nirJ (Heme d1 biosynthesis protein NirJ), Pseudomonas aeruginosa

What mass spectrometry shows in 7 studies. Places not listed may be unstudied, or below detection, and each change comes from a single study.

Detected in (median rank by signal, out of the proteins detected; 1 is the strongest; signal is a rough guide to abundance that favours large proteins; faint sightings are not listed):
cultured cells (Pseudomonas aeruginosa with Pseudomonas phage WCHPA-P1): rank 1100 of 3400 (1 study)
cultured cells: rank 1400 of 2800 (4 studies, 650 to 2000)

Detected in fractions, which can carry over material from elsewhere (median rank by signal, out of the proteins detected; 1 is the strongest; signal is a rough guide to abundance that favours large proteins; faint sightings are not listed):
cultured cells, extracellular vesicles: rank 480 of 1800 (1 study)

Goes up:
oxaborole-resistant mutant 11 vs wild type — Pseudomonas aeruginosa cultured in LB medium to early stationary phase — 1.5× (n=4)
10 µM D3 vs DMSO — Pseudomonas aeruginosa PAO1 cells — 1.6× (n=4)